LIL3.1 – Light-harvesting complex-like protein 3 isotype 1, chloroplastic, Arabidopsis thaliana

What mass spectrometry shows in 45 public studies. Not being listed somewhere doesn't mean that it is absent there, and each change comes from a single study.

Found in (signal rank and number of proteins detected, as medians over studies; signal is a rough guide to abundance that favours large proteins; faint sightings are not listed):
- whole plant	#960 of 4600 (5 studies, 680 to 3100)
- rosette	#1100 of 4600 (2 studies, 690 to 1600)
- shoot	#1100 of 4100 (4 studies, 620 to 2300)
- leaf	#770 of 2100 (11 studies, middle half 700 to 920)
- seedling	#1100 of 3800 (15 studies, middle half 770 to 1600)
- seedling (Arabidopsis thaliana with Actinacidiphila bryophytorum)	#1400 of 2400 (1 study)

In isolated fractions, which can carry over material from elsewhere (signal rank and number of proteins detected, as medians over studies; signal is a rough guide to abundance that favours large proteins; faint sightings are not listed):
- chloroplasts	#75 of 3700 (1 study)
- leaf, thylakoid BN-PAGE band 1	#31 of 460 (1 study)
- leaf, thylakoid BN-PAGE band 2	#38 of 440 (1 study)
- shoot, thylakoids	#140 of 2600 (1 study)
- leaf, thylakoid BN-PAGE band 3	#81 of 380 (1 study)
- thylakoid, stroma lamellae	#90 of 410 (1 study)
- leaf, thylakoid membranes	#160 of 1100 (3 studies, 130 to 270)
- leaf, chloroplasts	#280 of 1400 (1 study)

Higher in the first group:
- imbibed (48 h) vs freshly harvested seeds, polysomal fraction — seeds of Arabidopsis thaliana accession Col-0 — 4.3-fold (n=3)
- 24 h white light vs 0 h (etiolated) — whole seedlings of Arabidopsis thaliana Col-0 grown 3 days in the dark — 2-fold (n=3)
- 48 h white light vs 0 h (etiolated) — whole seedlings of Arabidopsis thaliana Col-0 grown 3 days in the dark — 2.2-fold (n=3)
- 72 h white light vs 0 h (etiolated) — whole seedlings of Arabidopsis thaliana Col-0 grown 3 days in the dark — 2.6-fold (n=3)
- 96 h white light vs 0 h (etiolated) — whole seedlings of Arabidopsis thaliana Col-0 grown 3 days in the dark — 2.6-fold (n=3)

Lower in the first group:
- pNHP1 line vs wild type — leaves of 28-day-old Arabidopsis thaliana plants — 1.7-fold (n=3)
- pNHP2 line vs wild type — leaves of 28-day-old Arabidopsis thaliana plants — 1.7-fold (n=3)
- gun1-101 clpc1 double mutant (20 days) vs wild type (11 days) — seedlings of Arabidopsis thaliana Col-0 — 1.8-fold (n=3)
- lincomycin vs untreated, in Col-0 — 6-day-old Arabidopsis thaliana Col-0 seedlings — 6.8-fold (n=3)
- lincomycin vs untreated, in gun1-102 mutant — 6-day-old Arabidopsis thaliana gun1-102 mutant seedlings — 4.1-fold (n=3)
- var1-1 mutant vs wild type, under cold stress at 12 °C — whole Arabidopsis thaliana plants — 2.1-fold (n=3)
- carbon starvation vs control with carbon — Arabidopsis thaliana Col-0 plants — 2.3-fold (n=4)
- nitrogen starvation vs control with nitrogen — Arabidopsis thaliana Col-0 plants — 4.5-fold (n=4)
- carbon starvation vs control with carbon, in atg5 knockout — Arabidopsis thaliana plants — quantified only in atg5 control (n=4)
- nitrogen starvation vs control with nitrogen, in atg5 knockout — Arabidopsis thaliana plants — 7.1-fold (n=4); this study has 4 more such comparisons